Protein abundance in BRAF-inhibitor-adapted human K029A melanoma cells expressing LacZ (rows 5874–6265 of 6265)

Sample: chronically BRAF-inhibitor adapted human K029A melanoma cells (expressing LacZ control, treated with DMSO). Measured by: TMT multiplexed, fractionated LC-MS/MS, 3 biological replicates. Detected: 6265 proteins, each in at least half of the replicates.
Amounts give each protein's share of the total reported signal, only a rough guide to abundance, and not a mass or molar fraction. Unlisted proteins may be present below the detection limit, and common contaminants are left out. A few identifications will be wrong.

Unconventional myosin-IXa (MYO9A): 13 ppm; Krueppel-like factor 10 (KLF10): 13 ppm; Protein phosphatase 1 regulatory subunit 16A (PPP1R16A): 13 ppm; Rootletin (CROCC): 13 ppm; E3 ubiquitin-protein ligase RNFT2 (RNFT2): 13 ppm; UPF0606 protein KIAA1549 (KIAA1549): 13 ppm; Chromatin-remodeling ATPase INO80 (INO80): 13 ppm; Single-strand selective monofunctional uracil DNA glycosylase (SMUG1): 13 ppm; Acyl-coenzyme A thioesterase MBLAC2 (MBLAC2): 13 ppm; Cyclin-dependent kinases regulatory subunit 2 (CKS2): 13 ppm; Optineurin (OPTN): 13 ppm; Acyl-coenzyme A thioesterase THEM4 (THEM4): 13 ppm.
Sodium/hydrogen exchanger 1 (SLC9A1): 13 ppm; TGF-beta receptor type-2 (TGFBR2): 13 ppm; DNA polymerase delta subunit 4 (POLD4): 13 ppm; Glucose-6-phosphate exchanger SLC37A2 (SLC37A2): 13 ppm; Protein argonaute-1 (AGO1): 13 ppm; POU domain, class 3, transcription factor 2 (POU3F2): 13 ppm; Leucine-rich repeats and immunoglobulin-like domains protein 3 (LRIG3): 13 ppm; Nicotinate phosphoribosyltransferase domain containing 1, isoform CRA_d (NAPRT): 12 ppm; Ribonuclease P protein subunit p20 (POP7): 12 ppm; Peroxisomal 2,4-dienoyl-CoA reductase [(3E)-enoyl-CoA-producing] (DECR2): 12 ppm; Ubiquitin-conjugating enzyme E2 R1 (CDC34): 12 ppm; DnaJ homolog subfamily C member 15 (DNAJC15): 12 ppm.
Transcriptional adapter 2-beta (TADA2B): 12 ppm; Trichoplein keratin filament-binding protein (TCHP): 12 ppm; Mitochondrial chaperone BCS1 (BCS1L): 12 ppm; Platelet-activating factor acetylhydrolase IB subunit alpha2 (PAFAH1B2): 12 ppm; Cyclic AMP-dependent transcription factor ATF-6 alpha (ATF6): 12 ppm; Homeobox protein Hox-B9 (HOXB9): 12 ppm; Rho-related GTP-binding protein RhoB (RHOB): 12 ppm; Histone-lysine N-methyltransferase, H3 lysine-79 specific (DOT1L): 12 ppm; Cytohesin-3 (CYTH3): 12 ppm; Probable RNA-binding protein 18 (RBM18): 12 ppm; Mitochondrial outer membrane protein SLC25A46 (SLC25A46): 12 ppm; NAD-dependent protein deacetylase sirtuin-7 (SIRT7): 12 ppm.
Serine/arginine-rich splicing factor 8 (SRSF8): 12 ppm; Nuclear receptor-binding factor 2 (NRBF2): 12 ppm; BLOC-2 complex member HPS6 (HPS6): 12 ppm; Microsomal glutathione S-transferase 3 (MGST3): 12 ppm; UBA-like domain-containing protein 1 (UBALD1): 12 ppm; Transmembrane protein 14C (TMEM14C): 12 ppm; Spectrin beta chain, non-erythrocytic 4 (SPTBN4): 12 ppm; Histone acetyltransferase KAT5 (KAT5): 12 ppm; rRNA methyltransferase 2, mitochondrial (MRM2): 12 ppm; Polyphosphoinositide phosphatase (FIG4): 12 ppm; Tyrosine-protein kinase JAK2 (JAK2): 12 ppm; Eukaryotic translation initiation factor 2-alpha kinase 3 (EIF2AK3): 12 ppm.
TBC1 domain family member 20 (TBC1D20): 12 ppm; E3 ubiquitin-protein ligase SHPRH (SHPRH): 12 ppm; Transcription factor MafK (MAFK): 12 ppm; Non-receptor tyrosine-protein kinase TYK2 (TYK2): 12 ppm; Ribonuclease 3 (DROSHA): 12 ppm; Serine-rich coiled-coil domain-containing protein 2 (CCSER2): 12 ppm; Gasdermin-E (GSDME): 12 ppm; tRNA-uridine aminocarboxypropyltransferase 2 (DTWD2): 12 ppm; Acyl-CoA synthetase short-chain family member 3, mitochondrial (ACSS3): 12 ppm; Vitamin D3 receptor (VDR): 12 ppm; Selenoprotein M (SELENOM): 12 ppm; Pleckstrin homology domain-containing family A member 4 (PLEKHA4): 12 ppm.
Receptor-type tyrosine-protein phosphatase alpha (PTPRA): 12 ppm; Polypeptide N-acetylgalactosaminyltransferase 13 (GALNT13): 12 ppm; Junction-mediating and -regulatory protein (JMY): 12 ppm; Rabenosyn-5 (RBSN): 12 ppm; Nischarin (NISCH): 12 ppm; N-acetylglucosamine-1-phosphotransferase subunit gamma (GNPTG): 11 ppm; PHD finger protein 19 (PHF19): 11 ppm; ZNF511-PRAP1 readthrough (ZNF511-PRAP1): 11 ppm; Transcription elongation factor, mitochondrial (TEFM): 11 ppm; Protein-serine O-palmitoleoyltransferase porcupine (PORCN): 11 ppm; Putative nucleotidyltransferase MAB21L1 (MAB21L1): 11 ppm; Protein FosB (FOSB): 11 ppm.
Probable ribonuclease ZC3H12C (ZC3H12C): 11 ppm; Perilipin-4 (PLIN4): 11 ppm; Zinc finger CCHC domain-containing protein 10 (ZCCHC10): 11 ppm; Ankyrin repeat domain-containing protein 40 (ANKRD40): 11 ppm; Bromodomain adjacent to zinc finger domain protein 2B (BAZ2B): 11 ppm; Protein O-mannose kinase (POMK): 11 ppm; 1-phosphatidylinositol 4,5-bisphosphate phosphodiesterase eta-1 (PLCH1): 11 ppm; Transmembrane and coiled-coil domain-containing protein 4 (TMCO4): 11 ppm; V-type proton ATPase subunit F (ATP6V1F): 11 ppm; Cytochrome c oxidase assembly factor 4 homolog, mitochondrial (COA4): 11 ppm; Thrombospondin type-1 domain-containing protein 4 (THSD4): 11 ppm; Phosphatidylinositol 3,4,5-trisphosphate-dependent Rac exchanger 2 protein (PREX2): 11 ppm.
Protein NipSnap homolog 1 (NIPSNAP1): 11 ppm; Protein disulfide-isomerase A5 (PDIA5): 11 ppm; Protein mono-ADP-ribosyltransferase PARP9 (PARP9): 11 ppm; Delta(24)-sterol reductase (DHCR24): 11 ppm; Homeobox protein Hox-C5 (HOXC5): 11 ppm; Cysteine conjugate-beta lyase cytoplasmic (Glutamine transaminase K, kyneurenine aminotransferase), isoform CRA_b (KYAT1): 11 ppm; Protein Jade-1 (JADE1): 11 ppm; Epithelial discoidin domain-containing receptor 1 (DDR1): 11 ppm; Ribosomal protein S6 kinase delta-1 (RPS6KC1): 11 ppm; F-box/LRR-repeat protein 17 (FBXL17): 11 ppm; Poly [ADP-ribose] polymerase (PARP10): 11 ppm; Casein kinase I isoform gamma-1 (CSNK1G1): 11 ppm.
Calcium and integrin-binding protein 1 (CIB1): 11 ppm; Zinc finger and BTB domain-containing protein 1 (ZBTB1): 11 ppm; Transmembrane and ubiquitin-like domain-containing protein 1 (TMUB1): 11 ppm; Epithelial membrane protein 3 (EMP3): 11 ppm; Coiled-coil domain-containing protein 117 (CCDC117): 11 ppm; Glutamyl-tRNA(Gln) amidotransferase subunit C, mitochondrial (H0YIV9): 11 ppm; Derlin-2 (DERL2): 11 ppm; Vang-like protein 1 (VANGL1): 11 ppm; Sialidase-1 (NEU1): 11 ppm; Dolichyl-diphosphooligosaccharide--protein glycosyltransferase subunit TUSC3 (TUSC3): 11 ppm; Protein yippee-like 5 (YPEL5): 11 ppm; Bone morphogenetic protein receptor type-1A (BMPR1A): 11 ppm.
Cingulin (CGN): 11 ppm; Protein zer-1 homolog (ZER1): 11 ppm; DNL-type zinc finger protein (DNLZ): 11 ppm; N-alpha-acetyltransferase 11 (NAA11): 11 ppm; Vacuolar fusion protein MON1 homolog A (MON1A): 11 ppm; Arrestin domain-containing protein 1 (ARRDC1): 11 ppm; Ceramide kinase (CERK): 11 ppm; ATP-dependent DNA helicase DDX11 (DDX11): 11 ppm; Guanine nucleotide exchange C9orf72 (C9orf72): 11 ppm; RNA-binding protein 47 (RBM47): 11 ppm; Abscission/NoCut checkpoint regulator (ZFYVE19): 11 ppm; Corrinoid adenosyltransferase MMAB (MMAB): 11 ppm.
Mitotic checkpoint serine/threonine-protein kinase BUB1 (BUB1): 10 ppm; KICSTOR complex protein SZT2 (SZT2): 10 ppm; Cdc42 effector protein 2 (CDC42EP2): 10 ppm; Tumor necrosis factor alpha-induced protein 3 (TNFAIP3): 10 ppm; Mitochondrial import inner membrane translocase subunit Tim17-B (TIMM17B): 10 ppm; Kynurenine/alpha-aminoadipate aminotransferase, mitochondrial (AADAT): 10 ppm; Zinc finger and BTB domain-containing protein 2 (ZBTB2): 10 ppm; Histone-lysine N-methyltransferase EZH1 (EZH1): 10 ppm; Syndecan-2 (SDC2): 10 ppm; Lysosomal-associated transmembrane protein 4A (LAPTM4A): 10 ppm; Lethal(3)malignant brain tumor-like protein 2 (L3MBTL2): 10 ppm; Ubiquitin-conjugating enzyme E2 G2 (UBE2G2): 10 ppm.
Guanine nucleotide-binding protein subunit beta-like protein 1 (GNB1L): 10 ppm; Microtubule-associated serine/threonine-protein kinase 2 (MAST2): 10 ppm; GTP-binding protein 8 (GTPBP8): 10 ppm; Protein MTSS 2 (MTSS2): 10 ppm; CD166 antigen (ALCAM): 10 ppm; Guanidinoacetate N-methyltransferase (GAMT): 10 ppm; Ankyrin repeat and SOCS box protein 9 (ASB9): 10 ppm; BRISC and BRCA1-A complex member 2 (BABAM2): 10 ppm; LIM domain kinase 1 (LIMK1): 10 ppm; Type 1 phosphatidylinositol 4,5-bisphosphate 4-phosphatase (PIP4P1): 10 ppm; Interferon regulatory factor 3 (IRF3): 10 ppm; Nuclease EXOG, mitochondrial (EXOG): 10 ppm.
Neural cell adhesion molecule 1 (NCAM1): 10 ppm; Mid1-interacting protein 1 (MID1IP1): 10 ppm; Capping protein, Arp2/3 and myosin-I linker protein 2 (CARMIL2): 9.9 ppm; Protein TMEPAI (PMEPA1): 9.9 ppm; Ankyrin repeat domain-containing protein 10 (ANKRD10): 9.9 ppm; Cytoplasmic dynein 1 intermediate chain 1 (DYNC1I1): 9.9 ppm; Structure-specific endonuclease subunit MUS81 (MUS81): 9.8 ppm; Suppressor of cytokine signaling 6 (SOCS6): 9.8 ppm; Monoglyceride lipase (MGLL): 9.8 ppm; Fibroblast growth factor receptor-like 1 (FGFRL1): 9.8 ppm; Surfeit locus protein 4 (SURF4): 9.8 ppm; HUWE1-associated protein modifying stress responses 1 (HAPSTR1): 9.8 ppm.
C-Jun-amino-terminal kinase-interacting protein 3 (MAPK8IP3): 9.7 ppm; tRNA-splicing endonuclease subunit Sen2 (TSEN2): 9.7 ppm; Calmodulin-2 (CALM2): 9.6 ppm; Protein sprouty homolog 2 (SPRY2): 9.6 ppm; Activated CDC42 kinase 1 (TNK2): 9.5 ppm; Cap-specific mRNA (nucleoside-2'-O-)-methyltransferase 2 (CMTR2): 9.5 ppm; B-cell receptor-associated protein 29 (BCAP29): 9.5 ppm; Dedicator of cytokinesis protein 11 (DOCK11): 9.4 ppm; Complement factor H (CFH): 9.4 ppm; Zinc finger and BTB domain-containing protein 20 (ZBTB20): 9.4 ppm; N-acetyllactosaminide beta-1,3-N-acetylglucosaminyltransferase 2 (B3GNT2): 9.3 ppm; E3 ubiquitin-protein ligase RNF115 (RNF115): 9.3 ppm.
Receptor expression-enhancing protein 3 (REEP3): 9.3 ppm; A-kinase anchor protein 17A (AKAP17A): 9.3 ppm; Tetratricopeptide repeat protein 5 (TTC5): 9.2 ppm; Membrane-associated guanylate kinase, WW and PDZ domain-containing protein 3 (MAGI3): 9.2 ppm; Galactose-1-phosphate uridylyltransferase (GALT): 9.2 ppm; Protein Shroom1 (SHROOM1): 9.2 ppm; Protein phosphatase 1 regulatory subunit 35 (PPP1R35): 9.2 ppm; Membrane-associated phosphatidylinositol transfer protein 2 (PITPNM2): 9.2 ppm; Autophagy-related protein 2 homolog B (ATG2B): 9.2 ppm; Glucocorticoid modulatory element-binding protein 1 (GMEB1): 9.1 ppm; T-cell surface protein tactile (CD96): 9 ppm; Large ribosomal subunit protein uL18m (MRPL18): 9 ppm.
Oxysterol-binding protein-related protein 5 (OSBPL5): 9 ppm; Transmembrane protein 120A (TMEM120A): 9 ppm; Rho GTPase-activating protein 32 (ARHGAP32): 9 ppm; Nuclear prelamin A recognition factor (NARF): 8.9 ppm; Putative PIP5K1A and PSMD4-like protein (PIPSL): 8.9 ppm; Methylglutaconyl-CoA hydratase, mitochondrial (AUH): 8.9 ppm; UPF0606 protein KIAA1549L (KIAA1549L): 8.9 ppm; Serine protease FAM111B (FAM111B): 8.9 ppm; Exonuclease 1 (EXO1): 8.9 ppm; Islet cell autoantigen 1 (ICA1): 8.9 ppm; Tumor necrosis factor receptor superfamily member 21 (TNFRSF21): 8.8 ppm; Protein PRR14L (PRR14L): 8.8 ppm.
Cadherin-13 (CDH13): 8.8 ppm; Pleckstrin homology domain-containing family F member 2 (PLEKHF2): 8.8 ppm; DNA-binding protein SATB2 (SATB2): 8.7 ppm; Apolipoprotein E (APOE): 8.7 ppm; Zinc finger protein 121 (ZNF121): 8.7 ppm; Anaphase-promoting complex subunit 11 (ANAPC11): 8.7 ppm; Phosphatidylinositol N-acetylglucosaminyltransferase subunit A (PIGA): 8.7 ppm; Kelch-like protein 21 (KLHL21): 8.6 ppm; Zinc finger and BTB domain-containing protein 24 (ZBTB24): 8.6 ppm; Cilia- and flagella-associated protein 36 (CFAP36): 8.6 ppm; Ataxin-7-like protein 3B (ATXN7L3B): 8.6 ppm; DNA-binding protein SATB1 (SATB1): 8.6 ppm.
Polypeptide N-acetylgalactosaminyltransferase 14 (GALNT14): 8.6 ppm; Biogenesis of lysosome-related organelles complex 1 subunit 4 (BLOC1S4): 8.5 ppm; Adenylate cyclase type 6 (ADCY6): 8.5 ppm; Cadherin-12 (CDH12): 8.5 ppm; Microfibril-associated glycoprotein 3 (MFAP3): 8.4 ppm; Anaphase-promoting complex subunit 10 (ANAPC10): 8.4 ppm; Ankyrin repeat domain-containing protein 46 (ANKRD46): 8.4 ppm; Homeobox protein Hox-A5 (HOXA5): 8.4 ppm; Origin recognition complex subunit 6 (ORC6): 8.3 ppm; Bifunctional peptidase and arginyl-hydroxylase JMJD5 (KDM8): 8.3 ppm; Calcium uptake protein 2, mitochondrial (MICU2): 8.3 ppm; BCL2/adenovirus E1B 19 kDa protein-interacting protein 2 (BNIP2): 8.3 ppm.
Nucleoside diphosphate kinase (NME6): 8.3 ppm; HCG2039827, isoform CRA_e (INO80B-WBP1): 8.3 ppm; Colorectal mutant cancer protein (MCC): 8.3 ppm; M-phase inducer phosphatase 2 (CDC25B): 8.3 ppm; 12S rRNA N(4)-cytidine methyltransferase METTL15 (METTL15): 8.2 ppm; E3 ubiquitin-protein ligase TRIM38 (TRIM38): 8.2 ppm; SLIT-ROBO Rho GTPase-activating protein 1 (SRGAP1): 8.2 ppm; Proline-rich protein 14 (PRR14): 8.2 ppm; Plakophilin-4 (PKP4): 8.1 ppm; Protein fem-1 homolog B (FEM1B): 8.1 ppm; Lysosomal Pro-X carboxypeptidase (PRCP): 8.1 ppm; UBX domain-containing protein 2B (UBXN2B): 8.1 ppm.
MAGUK p55 subfamily member 2 (MPP2): 8.1 ppm; Probable phospholipid-transporting ATPase IIA (ATP9A): 8 ppm; Dystrophia myotonica WD repeat-containing protein (DMWD): 8 ppm; Kelch-like protein 42 (KLHL42): 7.9 ppm; Beta-1,4-galactosyltransferase 5 (B4GALT5): 7.9 ppm; Calpain-15 (CAPN15): 7.9 ppm; Ubiquitin carboxyl-terminal hydrolase 38 (USP38): 7.9 ppm; DNA-dependent metalloprotease SPRTN (SPRTN): 7.9 ppm; FRAS1-related extracellular matrix protein 2 (FREM2): 7.8 ppm; Transmembrane protein 192 (TMEM192): 7.8 ppm; Protein phosphatase 1 regulatory subunit 3D (PPP1R3D): 7.8 ppm; Serine/threonine-protein kinase N3 (PKN3): 7.8 ppm.
Adhesion G-protein coupled receptor G6 (ADGRG6): 7.7 ppm; Membrane cofactor protein (CD46): 7.7 ppm; Ataxin-1-like (ATXN1L): 7.7 ppm; TLE family member 5 (TLE5): 7.7 ppm; DNA polymerase lambda (POLL): 7.6 ppm; TNF receptor-associated factor 3 (TRAF3): 7.6 ppm; Cadherin-19 (CDH19): 7.6 ppm; Heat shock 70 kDa protein 13 (HSPA13): 7.6 ppm; Centromere protein U (CENPU): 7.5 ppm; 2'-5'-oligoadenylate synthase 2 (OAS2): 7.5 ppm; Neurogranin (NRGN): 7.5 ppm; Rhophilin-2 (RHPN2): 7.5 ppm.
Taperin (TPRN): 7.5 ppm; Rho GTPase-activating protein 4 (ARHGAP4): 7.5 ppm; Protein strawberry notch homolog 2 (SBNO2): 7.4 ppm; Ankyrin repeat and SAM domain-containing protein 1A (ANKS1A): 7.4 ppm; Copine-2 (CPNE2): 7.4 ppm; F-box/WD repeat-containing protein 8 (FBXW8): 7.4 ppm; Lipase maturation factor 2 (LMF2): 7.4 ppm; Choline transporter-like protein 1 (SLC44A1): 7.3 ppm; Claudin-12 (CLDN12): 7.3 ppm; Dymeclin (DYM): 7.3 ppm; Ribonuclease P protein subunit p14 (RPP14): 7.3 ppm; Transcription initiation factor TFIID subunit 3 (TAF3): 7.3 ppm.
Zinc finger and BTB domain-containing protein 10 (ZBTB10): 7.3 ppm; Vacuolar protein sorting-associated protein 37C (VPS37C): 7.3 ppm; Adipocyte enhancer-binding protein 1 (AEBP1): 7.2 ppm; Lumican (LUM): 7.2 ppm; WD repeat-containing protein 35 (WDR35): 7.2 ppm; 72 kDa type IV collagenase (MMP2): 7.2 ppm; Phospholysine phosphohistidine inorganic pyrophosphate phosphatase (LHPP): 7.2 ppm; Smad nuclear-interacting protein 1 (SNIP1): 7.1 ppm; Zinc finger CCCH domain-containing protein 3 (ZC3H3): 7.1 ppm; Lymphoid enhancer-binding factor 1 (LEF1): 7.1 ppm; Cystatin-C (CST3): 7.1 ppm; Intraflagellar transport protein 140 homolog (IFT140): 7.1 ppm.
Vesicle-associated membrane protein 5 (VAMP5): 7.1 ppm; UDP-glucuronic acid decarboxylase 1 (UXS1): 7 ppm; Ubiquitin thioesterase OTU1 (YOD1): 7 ppm; EEF1A lysine methyltransferase 1 (EEF1AKMT1): 7 ppm; Transmembrane and ubiquitin-like domain-containing protein 2 (TMUB2): 7 ppm; Ecto-NOX disulfide-thiol exchanger 2 (ENOX2): 7 ppm; Non-structural maintenance of chromosomes element 4 homolog A (NSMCE4A): 6.9 ppm; C-type mannose receptor 2 (MRC2): 6.9 ppm; Transcription factor Sp2 (SP2): 6.9 ppm; Disintegrin and metalloproteinase domain-containing protein 19 (ADAM19): 6.9 ppm; Decapping and exoribonuclease protein (DXO): 6.9 ppm; Activating molecule in BECN1-regulated autophagy protein 1 (AMBRA1): 6.9 ppm.
Transcription factor Sp3 (SP3): 6.9 ppm; Serine/threonine-protein kinase D3 (PRKD3): 6.8 ppm; Coiled-coil domain-containing protein 77 (CCDC77): 6.8 ppm; Uncharacterized protein C1orf226 (C1orf226): 6.8 ppm; Carbohydrate sulfotransferase 10 (CHST10): 6.8 ppm; Sp110 nuclear body protein (SP110): 6.7 ppm; tRNA (guanine-N(7)-)-methyltransferase non-catalytic subunit WDR4 (WDR4): 6.7 ppm; Protein shisa-2 homolog (SHISA2): 6.7 ppm; Peroxisomal membrane protein PEX16 (PEX16): 6.7 ppm; Zinc finger and BTB domain-containing protein 39 (ZBTB39): 6.7 ppm; Transcription factor E2F6 (E2F6): 6.7 ppm; Anthrax toxin receptor 1 (ANTXR1): 6.7 ppm.
Josephin-2 (JOSD2): 6.7 ppm; B-cell CLL/lymphoma 7 protein family member A (BCL7A): 6.6 ppm; Alpha-1,3/1,6-mannosyltransferase ALG2 (ALG2): 6.6 ppm; Serine/threonine-protein phosphatase CPPED1 (CPPED1): 6.6 ppm; Dual specificity protein phosphatase 3 (DUSP3): 6.6 ppm; Endosomal/lysosomal proton channel TMEM175 (TMEM175): 6.5 ppm; Autophagy-related protein 13 (ATG13): 6.5 ppm; Charged multivesicular body protein 6 (CHMP6): 6.5 ppm; Guanine nucleotide exchange factor MSS4 (RABIF): 6.5 ppm; PRA1 family protein 3 (ARL6IP5): 6.5 ppm; Receptor-type tyrosine-protein phosphatase epsilon (PTPRE): 6.5 ppm; IQ calmodulin-binding motif-containing protein 1 (IQCB1): 6.5 ppm.
Acyl-CoA:lysophosphatidylglycerol acyltransferase 1 (LPGAT1): 6.5 ppm; Low-density lipoprotein receptor-related protein 5 (LRP5): 6.5 ppm; LysM and putative peptidoglycan-binding domain-containing protein 3 (LYSMD3): 6.4 ppm; Guanine nucleotide-binding protein G(I)/G(S)/G(O) subunit gamma-4 (GNG4): 6.4 ppm; Mitochondrial intermembrane space import and assembly protein 40 (CHCHD4): 6.4 ppm; Heat shock 70 kDa protein 12A (HSPA12A): 6.3 ppm; Zinc finger protein 414 (ZNF414): 6.3 ppm; D-aspartate oxidase (DDO): 6.3 ppm; Telomerase protein component 1 (TEP1): 6.2 ppm; Four and a half LIM domains protein 1 (FHL1): 6.2 ppm; Centromere protein S (CENPS): 6.2 ppm; Signal-induced proliferation-associated 1-like protein 1 (SIPA1L1): 6.2 ppm.
CDP-diacylglycerol--inositol 3-phosphatidyltransferase (CDIPT): 6.2 ppm; Sterol 26-hydroxylase, mitochondrial (CYP27A1): 6.2 ppm; Transmembrane emp24 domain-containing protein 10 (TMED10): 6.2 ppm; Espin (ESPN): 6.2 ppm; Mastermind-like protein 3 (MAML3): 6.2 ppm; Uracil phosphoribosyltransferase homolog (UPRT): 6.1 ppm; Tripartite motif-containing protein 3 (TRIM3): 6 ppm; Type 2 phosphatidylinositol 4,5-bisphosphate 4-phosphatase (PIP4P2): 6 ppm; Endothelial protein C receptor (PROCR): 6 ppm; RNA-binding protein 45 (RBM45): 5.9 ppm; Peroxisomal membrane protein PEX13 (PEX13): 5.9 ppm; Actin-binding protein WASF1 (WASF1): 5.9 ppm.
Acyl-CoA dehydrogenase family member 10 (ACAD10): 5.8 ppm; BBSome complex member BBS4 (BBS4): 5.8 ppm; PAXIP1-associated glutamate-rich protein 1 (PAGR1): 5.8 ppm; Kelch-like protein 12 (KLHL12): 5.8 ppm; Proline/serine-rich coiled-coil protein 1 (PSRC1): 5.8 ppm; Zinc finger protein GLIS3 (GLIS3): 5.8 ppm; Regulator of microtubule dynamics protein 2 (RMDN2): 5.7 ppm; Paraneoplastic antigen-like protein 8A (PNMA8A): 5.6 ppm; E3 ubiquitin-protein ligase RNF34 (RNF34): 5.6 ppm; cAMP-dependent protein kinase inhibitor gamma (PKIG): 5.6 ppm; Ski oncogene (SKI): 5.6 ppm; Legumain (LGMN): 5.6 ppm.
Tumor necrosis factor receptor superfamily member 19 (TNFRSF19): 5.5 ppm; Zinc finger and SCAN domain-containing protein 25 (ZSCAN25): 5.5 ppm; Thrombospondin-4 (THBS4): 5.4 ppm; GDP-Man:Man(3)GlcNAc(2)-PP-Dol alpha-1,2-mannosyltransferase (ALG11): 5.3 ppm; Gamma-tubulin complex component 6 (TUBGCP6): 5.3 ppm; mRNA-decapping enzyme 1B (DCP1B): 5.3 ppm; Sodium-dependent glucose transporter 1 (MFSD4B): 5.3 ppm; Protein LTO1 homolog (LTO1): 5.3 ppm; E3 ubiquitin-protein ligase RNF135 (RNF135): 5.3 ppm; Dehydrogenase/reductase SDR family member 11 (DHRS11): 5.2 ppm; E3 ubiquitin-protein ligase NRDP1 (RNF41): 5.2 ppm; CD70 antigen (CD70): 5.2 ppm.
Retinaldehyde-binding protein 1 (RLBP1): 5.2 ppm; SET domain-containing protein 9 (SETD9): 5.2 ppm; Protein disulfide isomerase CRELD2 (CRELD2): 5.2 ppm; Zinc finger protein 324A (ZNF324): 5.1 ppm; FERM domain-containing protein 4B (FRMD4B): 5.1 ppm; Mesoderm induction early response protein 2 (MIER2): 5.1 ppm; Paraoxonase 2, isoform CRA_a (PON2): 5.1 ppm; Nucleoside diphosphate-linked moiety X motif 6 (NUDT6): 5 ppm; Histone-lysine N-methyltransferase SUV39H1 (SUV39H1): 4.9 ppm; sn-1-specific diacylglycerol lipase ABHD11 (ABHD11): 4.9 ppm; Alpha-tubulin N-acetyltransferase 1 (ATAT1): 4.9 ppm; Ubiquitin-conjugating enzyme E2 J1 (UBE2J1): 4.9 ppm.
DENN domain-containing protein 4B (DENND4B): 4.8 ppm; 60S ribosomal protein L22-like 1 (RPL22L1): 4.8 ppm; Syntaxin-binding protein 5 (STXBP5): 4.8 ppm; LIM domain-containing protein 1 (LIMD1): 4.8 ppm; Rho GTPase-activating protein 23 (ARHGAP23): 4.7 ppm; Presenilin (PSEN2): 4.7 ppm; Golgi reassembly-stacking protein 1 (GORASP1): 4.6 ppm; MICAL-like protein 2 (MICALL2): 4.4 ppm; GRAM domain-containing protein 1A (GRAMD1A): 4.4 ppm; Beta-centractin (ACTR1B): 4.4 ppm; N-lysine methyltransferase SMYD2 (SMYD2): 4.3 ppm; YTH domain-containing protein 1 (YTHDC1): 4.3 ppm.
Lymphocyte antigen 75 (LY75): 4.2 ppm; E3 ubiquitin-protein transferase RMND5A (RMND5A): 4.1 ppm; Tumor necrosis factor receptor type 1-associated DEATH domain protein (TRADD): 4 ppm; TNF receptor-associated factor 5 (TRAF5): 4 ppm; Transcription factor RFX3 (RFX3): 4 ppm; Induced myeloid leukemia cell differentiation protein Mcl-1 (MCL1): 3.8 ppm; Nuclear receptor coactivator 2 (NCOA2): 3.7 ppm; D-glutamate cyclase, mitochondrial (DGLUCY): 3.2 ppm.